Title: TPT1 (Translationally-controlled tumor protein) in Felis catus

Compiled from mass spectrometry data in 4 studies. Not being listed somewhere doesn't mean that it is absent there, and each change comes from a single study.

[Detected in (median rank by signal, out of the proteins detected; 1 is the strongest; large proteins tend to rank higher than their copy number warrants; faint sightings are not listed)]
- oocytes [no. 170 of 3200 (1 study)]
- skeletal muscle [no. 680 of 2100 (1 study)]
- renal cortex [no. 1100 of 2600 (1 study)]
- brain [no. 850 of 1300 (1 study)]
- renal medulla [no. 1400 of 2400 (1 study)]